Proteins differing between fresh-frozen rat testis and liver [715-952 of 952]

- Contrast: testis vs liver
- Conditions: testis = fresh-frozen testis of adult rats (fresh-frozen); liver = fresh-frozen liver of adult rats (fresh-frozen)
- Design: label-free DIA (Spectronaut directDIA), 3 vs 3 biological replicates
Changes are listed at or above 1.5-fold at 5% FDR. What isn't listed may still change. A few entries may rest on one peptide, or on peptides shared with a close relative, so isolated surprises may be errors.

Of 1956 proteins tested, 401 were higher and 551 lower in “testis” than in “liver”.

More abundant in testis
Cops3 (COP9 signalosome complex subunit 3): 2-fold, 3/3 agree; Hnrnpk: 2-fold, 3/3 agree; Alyref (Aly/REF export factor): 2-fold, 3/3 agree; Psme3: 2-fold, 2/2 agree; Hnrnpa2b1 (Heterogeneous nuclear ribonucleoproteins A2/B1): 2-fold, 3/3 agree; Cdc5l (Cell division cycle 5-like protein): 2-fold, 3/3 agree; Sarnp (SAP domain-containing ribonucleoprotein): 2-fold, 3/3 agree; Ube2d3 (Ubiquitin-conjugating enzyme E2 D3): 2-fold, 3/3 agree; U2af1 (U2 small nuclear RNA auxiliary factor 1): 2-fold, 3/3 agree; Septin2 (Septin-2): 2-fold, 3/3 agree; Atxn2l (Ataxin 2-like): 2-fold, 3/3 agree; Hnrnpa3 (Heterogeneous nuclear ribonucleoprotein A3): 2-fold, 3/3 agree; Sf3b2 (Splicing factor 3b, subunit 2): 2-fold, 2/2 agree; Dcps (m7GpppX diphosphatase): 2-fold, 3/3 agree; Ddx17 (RNA helicase): 2-fold, 3/3 agree; Psmb3 (Proteasome subunit beta type-3): 1.9-fold, 3/3 agree; Psmd6 (26S proteasome non-ATPase regulatory subunit 6): 1.9-fold, 3/3 agree.
Cops8 (COP9 signalosome complex subunit 8): 1.9-fold, 2/2 agree; Thrap3 (Thyroid hormone receptor-associated protein 3): 1.9-fold, 3/3 agree; Cfl1 (Cofilin-1): 1.9-fold, 3/3 agree; Hnrnpu (Heterogeneous nuclear ribonucleoprotein U): 1.9-fold, 3/3 agree; Eftud2 (116 kDa U5 small nuclear ribonucleoprotein component): 1.9-fold, 3/3 agree; Stip1 (Stress-induced-phosphoprotein 1): 1.9-fold, 3/3 agree; Ube2v1 (Ubiquitin conjugating enzyme E2 V1): 1.9-fold, 3/3 agree; Prpsap2 (Phosphoribosyl pyrophosphate synthase-associated protein 2): 1.9-fold, 2/2 agree; Dctn2 (Dynactin subunit 2): 1.9-fold, 3/3 agree; Erlin2 (Erlin-2): 1.9-fold, 3/3 agree; Memo1 (Protein MEMO1): 1.9-fold, 3/3 agree; Ttc1 (Tetratricopeptide repeat protein 1): 1.9-fold, 2/2 agree; Upf1 (Regulator of nonsense transcripts 1): 1.9-fold, 3/3 agree; Sfpq (Splicing factor proline/glutamine rich (Polypyrimidine tract binding protein associated)): 1.9-fold, 3/3 agree; Tfrc (Transferrin receptor protein 1): 1.9-fold, 3/3 agree; Lamp1 (Lysosome-associated membrane glycoprotein 1): 1.9-fold, 3/3 agree; Rbm14 (RNA-binding protein 14): 1.9-fold, 3/3 agree.
Kars1 (Lysine--tRNA ligase): 1.9-fold, 3/3 agree; Sf3a1 (Splicing factor 3A subunit 1): 1.9-fold, 3/3 agree; Rab6a (Ras-related protein Rab-6A): 1.9-fold, 3/3 agree; Bub3 (BUB3 mitotic checkpoint protein): 1.9-fold, 2/2 agree; Gcn1 (Stalled ribosome sensor GCN1): 1.9-fold, 3/3 agree; Arpp19 (cAMP-regulated phosphoprotein 19): 1.8-fold, 2/2 agree; Fis1 (Mitochondrial fission 1 protein): 1.8-fold, 3/3 agree; Nme1 (Nucleoside diphosphate kinase A): 1.8-fold, 3/3 agree; Prkar2b (cAMP-dependent protein kinase type II-beta regulatory subunit): 1.8-fold, 2/2 agree; Cops4 (COP9 signalosome complex subunit 4): 1.8-fold, 3/3 agree; Tubb2a (Tubulin beta-2A chain): 1.8-fold, 3/3 agree; Usp5 (Ubiquitin carboxyl-terminal hydrolase): 1.8-fold, 3/3 agree; Hnrnpm (Heterogeneous nuclear ribonucleoprotein M): 1.8-fold, 3/3 agree; Vars1 (Valine--tRNA ligase): 1.8-fold, 3/3 agree; Dnaja2 (DnaJ homolog subfamily A member 2): 1.8-fold, 3/3 agree; Eif1 (Eukaryotic translation initiation factor 1): 1.8-fold, 3/3 agree; Wars1 (Tryptophan--tRNA ligase, cytoplasmic): 1.8-fold, 3/3 agree.
Rbm25l1 (RNA binding motif protein 25-like 1): 1.8-fold, 3/3 agree; Rtraf (RNA transcription, translation and transport factor protein): 1.8-fold, 3/3 agree; Snrpa1 (Small nuclear ribonucleoprotein polypeptide A'): 1.8-fold, 3/3 agree; Nutf2 (Nuclear transport factor 2): 1.8-fold, 3/3 agree; Npepps (Aminopeptidase): 1.8-fold, 3/3 agree; Guk1 (Guanylate kinase): 1.8-fold, 3/3 agree; Sfxn3 (Sideroflexin-3): 1.8-fold, 2/2 agree; Ap1g1 (AP-1 complex subunit gamma): 1.8-fold, 3/3 agree; Tm9sf2 (Transmembrane 9 superfamily member 2): 1.7-fold, 3/3 agree; Atp2b1 (Calcium-transporting ATPase): 1.7-fold, 3/3 agree; Bola2l2 (BolA-like protein 2): 1.7-fold, 3/3 agree; Srsf2 (Serine/arginine-rich splicing factor 2): 1.7-fold, 3/3 agree; Septin9 (Septin-9): 1.7-fold, 3/3 agree; Atic (Bifunctional purine biosynthesis protein ATIC): 1.7-fold, 3/3 agree; Hars1 (Histidine--tRNA ligase, cytoplasmic): 1.7-fold, 3/3 agree; Ddx1 (ATP-dependent RNA helicase DDX1): 1.7-fold, 3/3 agree; Hspa4 (Heat shock 70 kDa protein 4): 1.7-fold, 3/3 agree.
Adrm1 (Proteasomal ubiquitin receptor ADRM1): 1.7-fold, 3/3 agree; Arf4 (ADP-ribosylation factor 4): 1.7-fold, 3/3 agree; Gapvd1 (GTPase activating protein and VPS9 domains 1): 1.7-fold, 3/3 agree; Hdgf (Hepatoma-derived growth factor): 1.7-fold, 3/3 agree; Dab2 (Disabled homolog 2): 1.7-fold, 3/3 agree; Eif5b (Eukaryotic translation initiation factor 5B): 1.7-fold, 3/3 agree; Ppp2r1b (Serine/threonine-protein phosphatase 2A 65 kDa regulatory subunit A beta isoform): 1.7-fold, 3/3 agree; Nsfl1c (NSFL1 cofactor p47): 1.7-fold, 3/3 agree; Atp6v1g1 (V-type proton ATPase subunit G): 1.7-fold, 3/3 agree; Iqgap1 (IQ motif containing GTPase activating protein 1): 1.7-fold, 3/3 agree; Cs (Citrate synthase): 1.7-fold, 3/3 agree; Ybx1 (Y-box-binding protein 1): 1.7-fold, 3/3 agree; Rab5a (small monomeric GTPase): 1.7-fold, 3/3 agree; Psmb6 (Proteasome subunit beta type-6): 1.7-fold, 3/3 agree; Lmnb1 (Lamin-B1): 1.7-fold, 3/3 agree; Psmd2 (26S proteasome non-ATPase regulatory subunit 2): 1.6-fold, 3/3 agree; Dnm1l (Dynamin-1-like protein): 1.6-fold, 3/3 agree.
Ncl (Nucleolin): 1.6-fold, 3/3 agree; Ube2k (Ubiquitin-conjugating enzyme E2 K): 1.6-fold, 3/3 agree; Capzb (F-actin-capping protein subunit beta): 1.6-fold, 3/3 agree; Sf3b4 (Splicing factor 3B subunit 4): 1.6-fold, 3/3 agree; Hnrnpa1 (Heterogeneous nuclear ribonucleoprotein A1): 1.6-fold, 3/3 agree; Larp1 (La ribonucleoprotein 1, translational regulator): 1.6-fold, 3/3 agree; Eif3b (Eukaryotic translation initiation factor 3 subunit B): 1.6-fold, 3/3 agree; Atp6v1a (V-type proton ATPase catalytic subunit A): 1.6-fold, 3/3 agree; Strap (Serine-threonine kinase receptor-associated protein): 1.6-fold, 3/3 agree; Lpp (Lipoma-preferred partner homolog): 1.6-fold, 3/3 agree; Col4a2 (Collagen type IV alpha 2 chain): 1.6-fold, 3/3 agree; Twf1 (Twinfilin-1): 1.6-fold, 3/3 agree; Chmp3 (Charged multivesicular body protein 3): 1.6-fold, 3/3 agree; Copg2 (Coatomer subunit gamma): 1.6-fold, 3/3 agree; Ppp2cb (Serine/threonine-protein phosphatase 2A catalytic subunit beta isoform): 1.6-fold, 3/3 agree; Sf1 (Splicing factor 1): 1.6-fold, 3/3 agree; Flna: 1.6-fold, 3/3 agree.
Pcnp (PEST proteolytic signal-containing nuclear protein): 1.6-fold, 3/3 agree; Ap3b1 (AP-3 complex subunit beta): 1.6-fold, 3/3 agree; Rbmx (RNA-binding motif protein, X chromosome): 1.6-fold, 3/3 agree; Cnbp (CCHC-type zinc finger nucleic acid binding protein): 1.6-fold, 3/3 agree; Rars1 (Arginine--tRNA ligase, cytoplasmic): 1.6-fold, 3/3 agree; Psma5 (Proteasome subunit alpha type): 1.6-fold, 3/3 agree; Fth1: 1.6-fold, 3/3 agree; Hnrnpc (Heterogeneous nuclear ribonucleoprotein C): 1.6-fold, 3/3 agree; Rab1A (Ras-related protein Rab-1A): 1.6-fold, 3/3 agree; Atp6v1b2 (V-type proton ATPase subunit B, brain isoform): 1.6-fold, 3/3 agree; Rbm39 (RNA binding motif protein 39): 1.5-fold, 3/3 agree; Rap1a (Ras-related protein Rap-1A): 1.5-fold, 3/3 agree; Eif4h (Eukaryotic translation initiation factor 4H): 1.5-fold, 3/3 agree; Eif2s1 (Eukaryotic translation initiation factor 2 subunit 1): 1.5-fold, 3/3 agree; Etf1 (Eukaryotic peptide chain release factor subunit 1): 1.5-fold, 3/3 agree; Pepd (Xaa-Pro dipeptidase): 1.5-fold, 3/3 agree; Rab14 (Ras-related protein Rab-14): 1.5-fold, 3/3 agree.
Hmgn5 (High mobility group nucleosome-binding domain-containing protein 5): 1.5-fold, 3/3 agree; Ttgn1 (Trans-Golgi network integral membrane protein TGN38): 1.5-fold, 3/3 agree; Psma2 (Proteasome subunit alpha type-2): 1.5-fold, 3/3 agree; Septin7 (Septin): 1.5-fold, 3/3 agree; Vps35 (Vacuolar protein sorting-associated protein 35): 1.5-fold, 3/3 agree; Gspt1 (G1 to S phase transition 1): 1.5-fold, 3/3 agree; Khsrp (Far upstream element-binding protein 2): 1.5-fold, 3/3 agree.

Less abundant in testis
Slc25a1 (Tricarboxylate transport protein, mitochondrial): 2.1-fold, 3/3 agree; Atp5mf (ATP synthase F(0) complex subunit f, mitochondrial): 2.1-fold, 2/2 agree; Ostc (Oligosaccharyltransferase complex subunit OSTC): 2.1-fold, 3/3 agree; Nln (Neurolysin, mitochondrial): 2.1-fold, 3/3 agree; Hsd3b6 (3 beta-hydroxysteroid dehydrogenase/Delta 5-->4-isomerase type 4): 2.1-fold, 2/2 agree; Fahd2a (Oxaloacetate tautomerase Fahd2a, mitochondrial): 2.1-fold, 3/3 agree; Tpmt (Thiopurine S-methyltransferase): 2.1-fold, 2/2 agree; Gstt1 (Glutathione S-transferase theta-1): 2.1-fold, 3/3 agree; Aco1 (Aconitase 1): 2.1-fold, 3/3 agree; Ufm1 (Ubiquitin-fold modifier 1): 2.1-fold, 3/3 agree; Ggct (gamma-glutamylcyclotransferase): 2.1-fold, 3/3 agree; Phb1 (Prohibitin 1): 2.1-fold, 3/3 agree; Coq3 (Ubiquinone biosynthesis O-methyltransferase, mitochondrial): 2.1-fold, 3/3 agree; Ndufs4 (NADH dehydrogenase [ubiquinone] iron-sulfur protein 4, mitochondrial): 2.1-fold, 3/3 agree; Cnpy2 (Canopy FGF signaling regulator 2): 2-fold, 3/3 agree; Ak3 (GTP:AMP phosphotransferase AK3, mitochondrial): 2-fold, 3/3 agree; Mavs (Mitochondrial antiviral-signaling protein): 2-fold, 2/2 agree.
Gsto1 (Glutathione S-transferase omega-1): 2-fold, 3/3 agree; Gclc (Glutamate--cysteine ligase catalytic subunit): 2-fold, 3/3 agree; Sacm1l (Phosphatidylinositol-3-phosphatase SAC1): 2-fold, 3/3 agree; Scrn2 (Secernin-2): 2-fold, 3/3 agree; Hsd17b11 (Estradiol 17-beta-dehydrogenase 11): 2-fold, 3/3 agree; Nans (N-acetylneuraminate-9-phosphate synthase): 2-fold, 3/3 agree; Ndufa7 (NADH dehydrogenase [ubiquinone] 1 alpha subcomplex subunit 7): 2-fold, 3/3 agree; Dnaja3 (DnaJ homolog subfamily A member 3, mitochondrial): 2-fold, 3/3 agree; Rmdn3 (Regulator of microtubule dynamics protein 3): 2-fold, 3/3 agree; Pdia4 (Protein disulfide-isomerase A4): 2-fold, 3/3 agree; Lrp1 (Prolow-density lipoprotein receptor-related protein 1): 1.9-fold, 3/3 agree; Uqcrb (Cytochrome b-c1 complex subunit 7): 1.9-fold, 3/3 agree; Nnt (NAD(P) transhydrogenase, mitochondrial): 1.9-fold, 3/3 agree; Prdx1 (Peroxiredoxin-1): 1.9-fold, 3/3 agree; Ces1e (Carboxylesterase 1E): 1.9-fold, 2/2 agree; Bcap31 (B-cell receptor-associated protein): 1.9-fold, 3/3 agree; Bag3: 1.9-fold, 3/3 agree.
Gapdhl10 (Glyceraldehyde-3-phosphate dehydrogenase): 1.9-fold, 2/2 agree; Ndufb8: 1.9-fold, 3/3 agree; Cox5b (Cytochrome c oxidase subunit 5B, mitochondrial): 1.9-fold, 3/3 agree; Gmppa (Mannose-1-phosphate guanylyltransferase regulatory subunit alpha): 1.9-fold, 3/3 agree; Hsph1 (Heat shock protein 105 kDa): 1.8-fold, 3/3 agree; Glrx5 (Glutaredoxin-related protein 5, mitochondrial): 1.8-fold, 3/3 agree; Emc2 (ER membrane protein complex subunit 2): 1.8-fold, 3/3 agree; Ndufb6 (NADH dehydrogenase [ubiquinone] 1 beta subcomplex subunit 6): 1.8-fold, 2/2 agree; Fkbp2 (peptidylprolyl isomerase): 1.8-fold, 3/3 agree; Sar1b (Small COPII coat GTPase SAR1B): 1.8-fold, 3/3 agree; Phb2 (Prohibitin-2): 1.8-fold, 3/3 agree; Atl2 (Atlastin GTPase 2): 1.8-fold, 3/3 agree; Akr1a1 (Aldo-keto reductase family 1 member A1): 1.8-fold, 3/3 agree; Gapdh (Glyceraldehyde-3-phosphate dehydrogenase): 1.8-fold, 3/3 agree; Npepl1 (Aminopeptidase-like 1): 1.8-fold, 3/3 agree; Lypla2 (Acyl-protein thioesterase 2): 1.8-fold, 3/3 agree; Vwa8 (von Willebrand factor A domain-containing protein 8): 1.8-fold, 3/3 agree.
Timm8a (Mitochondrial import inner membrane translocase subunit Tim8 A): 1.8-fold, 3/3 agree; Atp5pb (ATP synthase peripheral stalk subunit b, mitochondrial): 1.8-fold, 3/3 agree; Ndufa2 (NADH dehydrogenase [ubiquinone] 1 alpha subcomplex subunit 2): 1.8-fold, 3/3 agree; Ndufa8 (NADH dehydrogenase [ubiquinone] 1 alpha subcomplex subunit 8): 1.8-fold, 3/3 agree; Ndufb10 (NADH dehydrogenase [ubiquinone] 1 beta subcomplex subunit 10): 1.8-fold, 3/3 agree; Atp5f1d (ATP synthase F(1) complex subunit delta, mitochondrial): 1.8-fold, 3/3 agree; Txnrd1 (Thioredoxin reductase 1, cytoplasmic): 1.8-fold, 3/3 agree; Suclg1 (Succinate--CoA ligase [ADP/GDP-forming] subunit alpha, mitochondrial): 1.8-fold, 3/3 agree; Plpbp (Pyridoxal phosphate homeostasis protein): 1.8-fold, 3/3 agree; Atp5me (ATP synthase F(0) complex subunit e, mitochondrial): 1.8-fold, 3/3 agree; Hspa9 (Stress-70 protein, mitochondrial): 1.8-fold, 3/3 agree; Lonp1 (Lon protease homolog, mitochondrial): 1.8-fold, 3/3 agree; Nampt (Nicotinamide phosphoribosyltransferase): 1.8-fold, 3/3 agree; Gss (Glutathione synthetase): 1.8-fold, 3/3 agree; Cisd2 (CDGSH iron sulfur domain 2): 1.7-fold, 3/3 agree; Grpel1 (GrpE protein homolog 1, mitochondrial): 1.7-fold, 3/3 agree; Ugt1a6 (UDP-glucuronosyltransferase 1A6): 1.7-fold, 3/3 agree.
Clic4 (Chloride intracellular channel protein): 1.7-fold, 3/3 agree; Adh5 (Alcohol dehydrogenase class-3): 1.7-fold, 3/3 agree; Akr7a2 (Aflatoxin B1 aldehyde reductase member 2): 1.7-fold, 3/3 agree; Ndufv3 (NADH dehydrogenase [ubiquinone] flavoprotein 3, mitochondrial): 1.7-fold, 3/3 agree; Tpm1 (Tropomyosin 1): 1.7-fold, 3/3 agree; Cluh (Clustered mitochondria protein homolog): 1.7-fold, 3/3 agree; Apool: 1.7-fold, 3/3 agree; Blvra (Biliverdin reductase A): 1.7-fold, 3/3 agree; Spr (Sepiapterin reductase): 1.7-fold, 3/3 agree; Ambp (Protein AMBP): 1.7-fold, 3/3 agree; Sec61a1 (Protein transport protein Sec61 subunit alpha isoform 1): 1.7-fold, 3/3 agree; Uggt1 (UDP-glucose:glycoprotein glucosyltransferase 1): 1.7-fold, 3/3 agree; Clpx (ATP-dependent clpX-like chaperone, mitochondrial): 1.7-fold, 3/3 agree; Bsg (Basigin): 1.7-fold, 3/3 agree; Acot1 (Acyl-coenzyme A thioesterase 1): 1.7-fold, 3/3 agree; Diaph1 (Protein diaphanous homolog 1): 1.7-fold, 3/3 agree; Ndufa13 (NADH dehydrogenase [ubiquinone] 1 alpha subcomplex subunit 13): 1.7-fold, 3/3 agree.
Oxsm (3-oxoacyl-[acyl-carrier-protein] synthase, mitochondrial): 1.6-fold, 3/3 agree; Ndufa12 (NADH dehydrogenase [ubiquinone] 1 alpha subcomplex subunit 12): 1.6-fold, 3/3 agree; Coasy (Bifunctional coenzyme A synthase): 1.6-fold, 3/3 agree; Cbr4 (3-oxoacyl-[acyl-carrier-protein] reductase): 1.6-fold, 3/3 agree; Nit1 (Deaminated glutathione amidase): 1.6-fold, 3/3 agree; Gfm1 (Elongation factor G, mitochondrial): 1.6-fold, 3/3 agree; Sod2 (Superoxide dismutase [Mn], mitochondrial): 1.6-fold, 3/3 agree; Uqcrh (Cytochrome b-c1 complex subunit 6, mitochondrial): 1.6-fold, 3/3 agree; Psmb8 (Proteasome subunit beta type-8): 1.6-fold, 3/3 agree; Cd81 (CD81 antigen): 1.6-fold, 3/3 agree; Rpl31 (Large ribosomal subunit protein eL31): 1.6-fold, 3/3 agree; Ptgr3 (15-oxoprostaglandin 13-reductase): 1.6-fold, 3/3 agree; Gpt2 (alanine transaminase): 1.6-fold, 3/3 agree; Rpl38 (Large ribosomal subunit protein eL38): 1.6-fold, 3/3 agree; Gnpnat1: 1.6-fold, 3/3 agree; Ociad1 (OCIA domain-containing protein 1): 1.6-fold, 3/3 agree; Pdia6 (Protein disulfide-isomerase A6): 1.5-fold, 3/3 agree.
Fau (Small ribosomal subunit protein eS30): 1.5-fold, 3/3 agree; Ndufb4 (NADH dehydrogenase [ubiquinone] 1 beta subcomplex subunit 4): 1.5-fold, 3/3 agree; Sec23a (Protein transport protein SEC23): 1.5-fold, 3/3 agree; Mia3 (MIA SH3 domain ER export factor 3): 1.5-fold, 3/3 agree; Slc25a5 (ADP/ATP translocase 2): 1.5-fold, 3/3 agree; Hspa5 (Endoplasmic reticulum chaperone BiP): 1.5-fold, 3/3 agree; Ppm1a (Protein phosphatase 1A): 1.5-fold, 3/3 agree; Srm (Spermidine synthase): 1.5-fold, 3/3 agree; Mogs (Mannosyl-oligosaccharide glucosidase): 1.5-fold, 3/3 agree; Acp6 (Acid phosphatase 6, lysophosphatidic): 1.5-fold, 3/3 agree.